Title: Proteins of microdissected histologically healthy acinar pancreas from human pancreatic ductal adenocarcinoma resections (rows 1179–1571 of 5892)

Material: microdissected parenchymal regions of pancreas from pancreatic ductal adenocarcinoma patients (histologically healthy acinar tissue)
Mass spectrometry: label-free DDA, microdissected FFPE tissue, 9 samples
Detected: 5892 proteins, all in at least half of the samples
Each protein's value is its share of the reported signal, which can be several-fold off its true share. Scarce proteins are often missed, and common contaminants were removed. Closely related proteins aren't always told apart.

AP2B1 (AP-2 complex subunit beta): 110 ppm; ABCF1 (ATP-binding cassette sub-family F member 1): 110 ppm; COPS4 (COP9 signalosome complex subunit 4): 110 ppm; SNRPD3 (Small nuclear ribonucleoprotein Sm D3): 110 ppm; PURA (Transcriptional activator protein Pur-alpha): 110 ppm; DTYMK (Thymidylate kinase): 110 ppm; PKP2 (Plakophilin-2): 110 ppm; RPL28 (Large ribosomal subunit protein eL28): 110 ppm; TWF1 (Twinfilin-1): 110 ppm; GOLGA3 (Golgin subfamily A member 3): 110 ppm; ASPN (Asporin): 110 ppm.
DPT (Dermatopontin): 110 ppm; DKC1 (H/ACA ribonucleoprotein complex subunit DKC1): 110 ppm; RAB8A (Ras-related protein Rab-8A): 110 ppm; PTPN11 (Tyrosine-protein phosphatase non-receptor type 11): 110 ppm; ELAPOR1 (Endosome/lysosome-associated apoptosis and autophagy regulator 1): 110 ppm; RPS6KA3 (Ribosomal protein S6 kinase alpha-3): 110 ppm; MMUT (Methylmalonyl-CoA mutase, mitochondrial): 110 ppm; PCBP2 (Poly(rC)-binding protein 2): 110 ppm; DAG1 (Dystroglycan 1): 110 ppm; ALDOC (Fructose-bisphosphate aldolase C): 110 ppm; GLS (Glutaminase kidney isoform, mitochondrial): 100 ppm.
TMBIM6 (Bax inhibitor 1): 100 ppm; C1QA (Complement C1q subcomponent subunit A): 100 ppm; RTRAF (RNA transcription, translation and transport factor protein): 100 ppm; OSBP (Oxysterol-binding protein 1): 100 ppm; SNX1 (Sorting nexin-1): 100 ppm; HEBP1 (Heme-binding protein 1): 100 ppm; CTBP1 (C-terminal-binding protein 1): 100 ppm; NME1 (Nucleoside diphosphate kinase A): 100 ppm; STX8 (Syntaxin-8): 100 ppm; THOP1 (Thimet oligopeptidase): 100 ppm; CHDH (Choline dehydrogenase, mitochondrial): 100 ppm.
TRIM4 (E3 ubiquitin-protein ligase TRIM4): 100 ppm; SOD3 (Extracellular superoxide dismutase [Cu-Zn]): 100 ppm; RCN1 (Reticulocalbin-1): 100 ppm; HMGB2 (High mobility group protein B2): 100 ppm; BCKDHA (2-oxoisovalerate dehydrogenase subunit alpha, mitochondrial): 100 ppm; NUCB1 (Nucleobindin-1): 100 ppm; BANF1 (Barrier-to-autointegration factor): 100 ppm; DNPH1 (5-hydroxymethyl-dUMP N-hydrolase): 100 ppm; CLINT1 (Clathrin interactor 1): 100 ppm; MAT2B (Methionine adenosyltransferase 2 subunit beta): 100 ppm; SERPINI2 (Serpin I2): 100 ppm.
RAP1GDS1 (Rap1 GTPase-GDP dissociation stimulator 1): 100 ppm; SRRM2 (Serine/arginine repetitive matrix protein 2): 100 ppm; MECP2 (Methyl-CpG-binding protein 2): 100 ppm; PICALM (Phosphatidylinositol-binding clathrin assembly protein): 100 ppm; SLC25A24 (Mitochondrial adenyl nucleotide antiporter SLC25A24): 100 ppm; PCM1 (Pericentriolar material 1 protein): 100 ppm; CNP (2',3'-cyclic-nucleotide 3'-phosphodiesterase): 100 ppm; VPS13C (Intermembrane lipid transfer protein VPS13C): 100 ppm; DHRS7 (Dehydrogenase/reductase SDR family member 7): 100 ppm; PPP1CA (Serine/threonine-protein phosphatase PP1-alpha catalytic subunit): 100 ppm; MAN2A1 (Alpha-mannosidase 2): 100 ppm.
TJP2 (Tight junction protein 2): 100 ppm; HOGA1 (4-hydroxy-2-oxoglutarate aldolase, mitochondrial): 100 ppm; QKI (KH domain-containing RNA-binding protein QKI): 100 ppm; USP14 (Ubiquitin carboxyl-terminal hydrolase 14): 100 ppm; EMD (Emerin): 100 ppm; LRRFIP1 (Leucine-rich repeat flightless-interacting protein 1): 100 ppm; PTPA (Serine/threonine-protein phosphatase 2A activator): 100 ppm; OPA1 (Dynamin-like GTPase OPA1, mitochondrial): 100 ppm; PSMC6 (26S proteasome regulatory subunit 10B): 100 ppm; MYLK (Myosin light chain kinase, smooth muscle): 100 ppm; MTCH2 (Mitochondrial carrier homolog 2): 100 ppm.
GATD3B (Glutamine amidotransferase-like class 1 domain-containing protein 3B, mitochondrial): 100 ppm; GPD2 (Glycerol-3-phosphate dehydrogenase, mitochondrial): 100 ppm; ARPC5 (Actin-related protein 2/3 complex subunit 5): 100 ppm; TBCD (Tubulin-specific chaperone D): 100 ppm; TMEM109 (Voltage-gated monoatomic cation channel TMEM109): 100 ppm; STXBP1 (Syntaxin-binding protein 1): 100 ppm; LARP1 (La-related protein 1): 100 ppm; ITGAV (Integrin alpha-V): 99 ppm; DBI (Acyl-CoA-binding protein): 99 ppm; C9 (Complement component C9): 99 ppm; IPO7 (Importin-7): 99 ppm.
SNRPD1 (Small nuclear ribonucleoprotein Sm D1): 99 ppm; GALNT3 (Polypeptide N-acetylgalactosaminyltransferase 3): 99 ppm; RPS27L (Ribosomal protein eS27-like): 99 ppm; MAPRE1 (Microtubule-associated protein RP/EB family member 1): 99 ppm; ORM1 (Alpha-1-acid glycoprotein 1): 99 ppm; NSFL1C (NSFL1 cofactor p47): 99 ppm; CASK (Peripheral plasma membrane protein CASK): 98 ppm; APOE (Apolipoprotein E): 98 ppm; TMX1 (Thioredoxin-related transmembrane protein 1): 98 ppm; EPHX2 (Bifunctional epoxide hydrolase 2): 98 ppm; GORASP2 (Golgi reassembly-stacking protein 2): 98 ppm.
CPNE1 (Copine-1): 98 ppm; EIF2A (Eukaryotic translation initiation factor 2A): 98 ppm; VPS26A (Vacuolar protein sorting-associated protein 26A): 98 ppm; GBE1 (1,4-alpha-glucan-branching enzyme): 98 ppm; USP9X (Ubiquitin carboxyl-terminal hydrolase 9X): 98 ppm; SORD (Sorbitol dehydrogenase): 97 ppm; HIBADH (3-hydroxyisobutyrate dehydrogenase, mitochondrial): 97 ppm; MAPK3 (Mitogen-activated protein kinase 3): 97 ppm; CSNK2A2 (Casein kinase II subunit alpha'): 97 ppm; LTBP2 (Latent-transforming growth factor beta-binding protein 2): 97 ppm; RUVBL1 (RuvB-like 1): 97 ppm.
CRYAB (Alpha-crystallin B chain): 97 ppm; PITHD1 (PITH domain-containing protein 1): 96 ppm; POF1B (Protein POF1B): 96 ppm; ALDH3A2 (Aldehyde dehydrogenase family 3 member A2): 96 ppm; DIAPH1 (Protein diaphanous homolog 1): 96 ppm; AMBP (Protein AMBP): 96 ppm; PPIH (Peptidyl-prolyl cis-trans isomerase H): 96 ppm; S100A13 (Protein S100-A13): 96 ppm; ABCC3 (ATP-binding cassette sub-family C member 3): 96 ppm; ATP2A3 (Sarcoplasmic/endoplasmic reticulum calcium ATPase 3): 95 ppm; EWSR1 (RNA-binding protein EWS): 95 ppm.
CSNK2A1 (Casein kinase II subunit alpha): 95 ppm; DIDO1 (Death-inducer obliterator 1): 95 ppm; NIPSNAP2 (Protein NipSnap homolog 2): 95 ppm; AHSG (Alpha-2-HS-glycoprotein): 95 ppm; CC2D1A (Coiled-coil and C2 domain-containing protein 1A): 95 ppm; RUFY1 (RUN and FYVE domain-containing protein 1): 95 ppm; NAPA (Alpha-soluble NSF attachment protein): 95 ppm; BRK1 (Protein BRICK1): 95 ppm; SLC25A1 (Tricarboxylate transport protein, mitochondrial): 95 ppm; EML3 (Echinoderm microtubule-associated protein-like 3): 95 ppm; REG1B (Lithostathine-1-beta): 95 ppm.
CACYBP (Calcyclin-binding protein): 94 ppm; KBTBD11 (Kelch repeat and BTB domain-containing protein 11): 94 ppm; SRSF3 (Serine/arginine-rich splicing factor 3): 94 ppm; DNAJC8 (DnaJ homolog subfamily C member 8): 94 ppm; RHOC (Rho-related GTP-binding protein RhoC): 94 ppm; PTPN23 (Tyrosine-protein phosphatase non-receptor type 23): 94 ppm; ARHGEF2 (Rho guanine nucleotide exchange factor 2): 94 ppm; CLPB (Mitochondrial disaggregase): 94 ppm; NIT2 (Omega-amidase NIT2): 94 ppm; RTN3 (Reticulon-3): 93 ppm; TCERG1 (Transcription elongation regulator 1): 93 ppm.
EHD1 (EH domain-containing protein 1): 93 ppm; RNASE3 (Eosinophil cationic protein): 93 ppm; LRPAP1 (Alpha-2-macroglobulin receptor-associated protein): 93 ppm; DBNL (Drebrin-like protein): 93 ppm; FLNC (Filamin-C): 93 ppm; ADD3 (Gamma-adducin): 93 ppm; SSBP1 (Single-stranded DNA-binding protein, mitochondrial): 93 ppm; HSDL2 (Hydroxysteroid dehydrogenase-like protein 2): 93 ppm; RO60 (RNA-binding protein RO60): 93 ppm; COASY (Bifunctional coenzyme A synthase): 92 ppm; PPP3CA (Protein phosphatase 3 catalytic subunit alpha): 92 ppm.
ERGIC1 (Endoplasmic reticulum-Golgi intermediate compartment protein 1): 92 ppm; CAB39 (Calcium-binding protein 39): 92 ppm; PRPS2 (Ribose-phosphate pyrophosphokinase 2): 92 ppm; DPP7 (Dipeptidyl peptidase 2): 92 ppm; PNPO (Pyridoxine-5'-phosphate oxidase): 91 ppm; PSMA2 (Proteasome subunit alpha type-2): 91 ppm; GIPC1 (PDZ domain-containing protein GIPC1): 91 ppm; PRPF40A (Pre-mRNA-processing factor 40 homolog A): 91 ppm; DDX19B (ATP-dependent RNA helicase DDX19B): 91 ppm; H3-3A (Histone H3.3): 91 ppm; PDCD6 (Programmed cell death protein 6): 91 ppm.
PSMB3 (Proteasome subunit beta type-3): 91 ppm; S100A8 (Protein S100-A8): 91 ppm; ABLIM1 (Actin-binding LIM protein 1): 90 ppm; TRA2B (Transformer-2 protein homolog beta): 90 ppm; ECM1 (Extracellular matrix protein 1): 90 ppm; CKB (Creatine kinase B-type): 90 ppm; EIF4B (Eukaryotic translation initiation factor 4B): 90 ppm; SART3 (Spliceosome associated factor 3, U4/U6 recycling protein): 90 ppm; SERPINB9 (Serpin B9): 90 ppm; FARP1 (FERM, ARHGEF and pleckstrin domain-containing protein 1): 90 ppm; HNRNPAB (Heterogeneous nuclear ribonucleoprotein A/B): 90 ppm.
LIN7C (Protein lin-7 homolog C): 90 ppm; CLTB (Clathrin light chain B): 90 ppm; NIT1 (Deaminated glutathione amidase): 90 ppm; NADK2 (NAD kinase 2, mitochondrial): 90 ppm; HNRNPDL (Heterogeneous nuclear ribonucleoprotein D-like): 90 ppm; PSMD7 (26S proteasome non-ATPase regulatory subunit 7): 90 ppm; PTGIS (Prostacyclin synthase): 89 ppm; MTARC2 (Mitochondrial amidoxime reducing component 2): 89 ppm; PSMC1 (26S proteasome regulatory subunit 4): 89 ppm; SEC23A (Protein transport protein Sec23A): 89 ppm; IPO5 (Importin-5): 89 ppm.
EBNA1BP2 (Probable rRNA-processing protein EBP2): 89 ppm; GUSB (Beta-glucuronidase): 89 ppm; CSRP1 (Cysteine and glycine-rich protein 1): 89 ppm; VIL1 (Villin-1): 89 ppm; CLIC4 (Chloride intracellular channel protein 4): 89 ppm; ACAD9 (Complex I assembly factor ACAD9, mitochondrial): 89 ppm; ABHD11 (sn-1-specific diacylglycerol lipase ABHD11): 88 ppm; HNRNPH3 (Heterogeneous nuclear ribonucleoprotein H3): 88 ppm; PRMT1 (Protein arginine N-methyltransferase 1): 88 ppm; FCGBP (IgGFc-binding protein): 88 ppm; ADK (Adenosine kinase): 88 ppm.
PTPRC (Receptor-type tyrosine-protein phosphatase C): 88 ppm; QDPR (Dihydropteridine reductase): 87 ppm; PTK7 (Inactive tyrosine-protein kinase 7): 87 ppm; TACSTD2 (Tumor-associated calcium signal transducer 2): 87 ppm; EPB41L1 (Band 4.1-like protein 1): 87 ppm; EIF3G (Eukaryotic translation initiation factor 3 subunit G): 87 ppm; LAD1 (Ladinin-1): 87 ppm; NDUFB10 (NADH dehydrogenase [ubiquinone] 1 beta subcomplex subunit 10): 86 ppm; P0DOX2 (Immunoglobulin alpha-2 heavy chain): 86 ppm; TOP2B (DNA topoisomerase 2-beta): 86 ppm; NUP210 (Nuclear pore membrane glycoprotein 210): 86 ppm.
EIF5 (Eukaryotic translation initiation factor 5): 86 ppm; PITRM1 (Presequence protease, mitochondrial): 86 ppm; ASS1 (Argininosuccinate synthase): 86 ppm; HLA-DRB1 (HLA class II histocompatibility antigen, DRB1 beta chain): 85 ppm; FERMT2 (Fermitin family homolog 2): 85 ppm; ARFGAP3 (ADP-ribosylation factor GTPase-activating protein 3): 85 ppm; F2 (Prothrombin): 85 ppm; SERPINF2 (Alpha-2-antiplasmin): 85 ppm; GIPC2 (PDZ domain-containing protein GIPC2): 85 ppm; STAT6 (Signal transducer and activator of transcription 6): 85 ppm; ACTG2 (Actin, gamma-enteric smooth muscle): 85 ppm.
LMO7 (LIM domain only protein 7): 85 ppm; CSTB (Cystatin-B): 84 ppm; UBA5 (Ubiquitin-like modifier-activating enzyme 5): 84 ppm; MAP2K1 (Dual specificity mitogen-activated protein kinase kinase 1): 84 ppm; H6PD (GDH/6PGL endoplasmic bifunctional protein): 84 ppm; PSME3 (Proteasome activator complex subunit 3): 84 ppm; VWA5A (von Willebrand factor A domain-containing protein 5A): 84 ppm; SEC16A (Protein transport protein Sec16A): 84 ppm; UBA2 (SUMO-activating enzyme subunit 2): 84 ppm; PKP3 (Plakophilin-3): 84 ppm; SEC23IP (SEC23-interacting protein): 83 ppm.
HLA-DPB1 (HLA class II histocompatibility antigen, DP beta 1 chain): 83 ppm; SLC25A4 (ADP/ATP translocase 1): 83 ppm; FOXK1 (Forkhead box protein K1): 83 ppm; VPS35L (VPS35 endosomal protein-sorting factor-like): 83 ppm; TPD52 (Tumor protein D52): 83 ppm; TPD52L2 (Tumor protein D54): 83 ppm; SNX3 (Sorting nexin-3): 83 ppm; BDH2 (Dehydrogenase/reductase SDR family member 6): 82 ppm; APOL2 (Apolipoprotein L2): 82 ppm; NUMB (Protein numb homolog): 82 ppm; A1BG (Alpha-1B-glycoprotein): 82 ppm.
PYCR1 (Pyrroline-5-carboxylate reductase 1, mitochondrial): 82 ppm; DDX46 (Probable ATP-dependent RNA helicase DDX46): 82 ppm; PPT1 (Palmitoyl-protein thioesterase 1): 82 ppm; EXOC3 (Exocyst complex component 3): 82 ppm; LMF2 (Lipase maturation factor 2): 82 ppm; YBX3 (Y-box-binding protein 3): 82 ppm; ACTR1A (Alpha-centractin): 82 ppm; FABP5 (Fatty acid-binding protein 5): 82 ppm; ETHE1 (Persulfide dioxygenase ETHE1, mitochondrial): 82 ppm; SSR3 (Translocon-associated protein subunit gamma): 82 ppm; DDRGK1 (DDRGK domain-containing protein 1): 81 ppm.
CES1 (Liver carboxylesterase 1): 81 ppm; STRAP (Serine-threonine kinase receptor-associated protein): 81 ppm; DOP1B (Protein DOP1B): 81 ppm; ARMCX3 (Armadillo repeat-containing X-linked protein 3): 81 ppm; MARCKS (Myristoylated alanine-rich C-kinase substrate): 81 ppm; GPS1 (COP9 signalosome complex subunit 1): 81 ppm; MGMT (Methylated-DNA--protein-cysteine methyltransferase): 80 ppm; CFTR (Cystic fibrosis transmembrane conductance regulator): 80 ppm; ITGB4 (Integrin beta-4): 80 ppm; PON1 (Serum paraoxonase/arylesterase 1): 80 ppm; HM13 (Signal peptide peptidase): 80 ppm.
SRSF10 (Serine/arginine-rich splicing factor 10): 80 ppm; TTLL12 (Tubulin--tyrosine ligase-like protein 12): 80 ppm; SLC25A22 (Mitochondrial glutamate carrier 1): 80 ppm; DIABLO (Diablo IAP-binding mitochondrial protein): 80 ppm; HSPA12B (Heat shock 70 kDa protein 12B): 80 ppm; IST1 (IST1 homolog): 80 ppm; EI24 (Etoposide-induced protein 2.4 homolog): 80 ppm; PCMT1 (Protein-L-isoaspartate(D-aspartate) O-methyltransferase): 80 ppm; RABEP2 (Rab GTPase-binding effector protein 2): 80 ppm; AP2S1 (AP-2 complex subunit sigma): 80 ppm; EIF4G2 (Eukaryotic translation initiation factor 4 gamma 2): 80 ppm.
PRKRA (Interferon-inducible double-stranded RNA-dependent protein kinase activator A): 79 ppm; ATAD3A (ATPase family AAA domain-containing protein 3A): 79 ppm; HID1 (Protein HID1): 79 ppm; SRM (Spermidine synthase): 79 ppm; THY1 (Thy-1 membrane glycoprotein): 79 ppm; SERPINF1 (Pigment epithelium-derived factor): 79 ppm; YES1 (Tyrosine-protein kinase Yes): 79 ppm; ARL8B (ADP-ribosylation factor-like protein 8B): 79 ppm; CLCA1 (Calcium-activated chloride channel regulator 1): 79 ppm; HLA-A (HLA class I histocompatibility antigen, A alpha chain): 78 ppm; CELA2B (Chymotrypsin-like elastase family member 2B): 78 ppm.
TMEM41B (Transmembrane protein 41B): 78 ppm; DNAJC3 (DnaJ homolog subfamily C member 3): 78 ppm; PLP2 (Proteolipid protein 2): 78 ppm; PRMT5 (Protein arginine N-methyltransferase 5): 78 ppm; SERPIND1 (Heparin cofactor 2): 78 ppm; PREB (Guanine nucleotide-exchange factor SEC12): 78 ppm; DYNC1LI2 (Cytoplasmic dynein 1 light intermediate chain 2): 78 ppm; EIF3J (Eukaryotic translation initiation factor 3 subunit J): 78 ppm; PLD3 (5'-3' exonuclease PLD3): 78 ppm; SOD1 (Superoxide dismutase [Cu-Zn]): 78 ppm; SNRPA1 (U2 small nuclear ribonucleoprotein A'): 78 ppm.
OXSR1 (Serine/threonine-protein kinase OSR1): 78 ppm; SPTLC1 (Serine palmitoyltransferase 1): 78 ppm; SUMF2 (Inactive C-alpha-formylglycine-generating enzyme 2): 78 ppm; USP10 (Ubiquitin carboxyl-terminal hydrolase 10): 77 ppm; GET3 (ATPase GET3): 77 ppm; SKIC3 (Superkiller complex protein 3): 77 ppm; IGKC (Immunoglobulin kappa constant): 77 ppm; SBDS (Ribosome maturation protein SBDS): 77 ppm; EIF5B (Eukaryotic translation initiation factor 5B): 77 ppm; CAVIN3 (Caveolae-associated protein 3): 77 ppm; VPS4B (Vacuolar protein sorting-associated protein 4B): 77 ppm.
POFUT2 (GDP-fucose protein O-fucosyltransferase 2): 77 ppm; CMBL (Carboxymethylenebutenolidase homolog): 77 ppm; PSMC3 (26S proteasome regulatory subunit 6A): 77 ppm; TMEM97 (Sigma intracellular receptor 2): 77 ppm; MTAP (S-methyl-5'-thioadenosine phosphorylase): 77 ppm; PITPNB (Phosphatidylinositol transfer protein beta isoform): 76 ppm; TPP2 (Tripeptidyl-peptidase 2): 76 ppm; BUB3 (Mitotic checkpoint protein BUB3): 76 ppm; UBE2V1 (Ubiquitin-conjugating enzyme E2 variant 1): 76 ppm; TES (Testin): 76 ppm; CMAS (N-acylneuraminate cytidylyltransferase): 76 ppm.
GRSF1 (G-rich sequence factor 1): 76 ppm; SUCLG1 (Succinate--CoA ligase [ADP/GDP-forming] subunit alpha, mitochondrial): 76 ppm; ISYNA1 (Inositol-3-phosphate synthase 1): 76 ppm; ACADSB (Short/branched chain specific acyl-CoA dehydrogenase, mitochondrial): 76 ppm; PARP4 (Protein mono-ADP-ribosyltransferase PARP4): 75 ppm; MXRA5 (Matrix-remodeling-associated protein 5): 75 ppm; GDI1 (Rab GDP dissociation inhibitor alpha): 75 ppm; FAM3C (Protein FAM3C): 75 ppm; HSD17B11 (Estradiol 17-beta-dehydrogenase 11): 75 ppm; RSU1 (Ras suppressor protein 1): 75 ppm; LYZ (Lysozyme C): 75 ppm.
C1QBP (Complement component 1 Q subcomponent-binding protein, mitochondrial): 75 ppm; COX7A2 (Cytochrome c oxidase subunit 7A2, mitochondrial): 75 ppm; NDRG2 (Protein NDRG2): 75 ppm; NUP160 (Nuclear pore complex protein Nup160): 75 ppm; PAFAH1B2 (Platelet-activating factor acetylhydrolase IB subunit alpha2): 75 ppm; KLC4 (Kinesin light chain 4): 75 ppm; ALDH16A1 (Aldehyde dehydrogenase family 16 member A1): 75 ppm; UQCRH (Cytochrome b-c1 complex subunit 6, mitochondrial): 75 ppm; ENPP1 (Ectonucleotide pyrophosphatase/phosphodiesterase family member 1): 75 ppm; TAPBP (Tapasin): 75 ppm; CTSZ (Cathepsin Z): 75 ppm.
ECPAS (Proteasome adapter and scaffold protein ECM29): 75 ppm; SHTN1 (Shootin-1): 74 ppm; SRP14 (Signal recognition particle 14 kDa protein): 74 ppm; TOP1 (DNA topoisomerase 1): 74 ppm; CD44 (CD44 antigen): 74 ppm; GTPBP4 (GTP-binding protein 4): 74 ppm; COLGALT1 (Procollagen galactosyltransferase 1): 74 ppm; CLUH (Clustered mitochondria protein homolog): 74 ppm; RTN4 (Reticulon-4): 74 ppm; GRIPAP1 (GRIP1-associated protein 1): 74 ppm; RDX (Radixin): 74 ppm.
PSMD8 (26S proteasome non-ATPase regulatory subunit 8): 73 ppm; EVPL (Envoplakin): 73 ppm; ACOT9 (Acyl-coenzyme A thioesterase 9, mitochondrial): 73 ppm; PTGES3 (Prostaglandin E synthase 3): 73 ppm; GGT5 (Glutathione hydrolase 5 proenzyme): 73 ppm; ACP2 (Lysosomal acid phosphatase): 73 ppm; MFAP4 (Microfibril-associated glycoprotein 4): 73 ppm; KNG1 (Kininogen-1): 73 ppm; FGD2 (FYVE, RhoGEF and PH domain-containing protein 2): 73 ppm; CORO1C (Coronin-1C): 73 ppm; STOM (Stomatin): 73 ppm.
BLVRA (Biliverdin reductase A): 73 ppm; MYO5C (Unconventional myosin-Vc): 73 ppm; SURF4 (Surfeit locus protein 4): 73 ppm; ARPC1A (Actin-related protein 2/3 complex subunit 1A): 73 ppm; KHDRBS1 (KH domain-containing, RNA-binding, signal transduction-associated protein 1): 73 ppm; CUL3 (Cullin-3): 73 ppm; ARPC3 (Actin-related protein 2/3 complex subunit 3): 73 ppm; NDUFA6 (NADH dehydrogenase [ubiquinone] 1 alpha subcomplex subunit 6): 72 ppm; TXNDC17 (Thioredoxin domain-containing protein 17): 72 ppm; TMED5 (Transmembrane emp24 domain-containing protein 5): 72 ppm; ECHDC1 (Ethylmalonyl-CoA decarboxylase): 72 ppm.
SNRPB (Small nuclear ribonucleoprotein-associated proteins B and B'): 72 ppm; MCM4 (DNA replication licensing factor MCM4): 72 ppm; MESD (LRP chaperone MESD): 72 ppm; CD59 (CD59 glycoprotein): 72 ppm; SRSF9 (Serine/arginine-rich splicing factor 9): 72 ppm; FLII (Protein flightless-1 homolog): 72 ppm; ADAM10 (Disintegrin and metalloproteinase domain-containing protein 10): 72 ppm; TPM2 (Tropomyosin beta chain): 71 ppm; KIAA1217 (Sickle tail protein homolog): 71 ppm; TFAM (Transcription factor A, mitochondrial): 71 ppm; DNM1L (Dynamin-1-like protein): 71 ppm.
ELMO2 (Engulfment and cell motility protein 2): 71 ppm; RECQL (ATP-dependent DNA helicase Q1): 71 ppm; RPA1 (Replication protein A 70 kDa DNA-binding subunit): 71 ppm; SCAMP3 (Secretory carrier-associated membrane protein 3): 71 ppm; HK2 (Hexokinase-2): 71 ppm; TMEM87B (Transmembrane protein 87B): 71 ppm; DYNC1I2 (Cytoplasmic dynein 1 intermediate chain 2): 71 ppm; TARDBP (TAR DNA-binding protein 43): 71 ppm; SRSF5 (Serine/arginine-rich splicing factor 5): 70 ppm; SAE1 (SUMO-activating enzyme subunit 1): 70 ppm; LTBP1 (Latent-transforming growth factor beta-binding protein 1): 70 ppm.
POLD1 (DNA polymerase delta catalytic subunit): 70 ppm; PTER (N-acetyltaurine hydrolase): 70 ppm; ALG2 (Alpha-1,3/1,6-mannosyltransferase ALG2): 70 ppm; NUDC (Nuclear migration protein nudC): 70 ppm; G3BP1 (Ras GTPase-activating protein-binding protein 1): 70 ppm; HSPA2 (Heat shock-related 70 kDa protein 2): 70 ppm; CPD (Carboxypeptidase D): 69 ppm; IGBP1 (Immunoglobulin-binding protein 1): 69 ppm.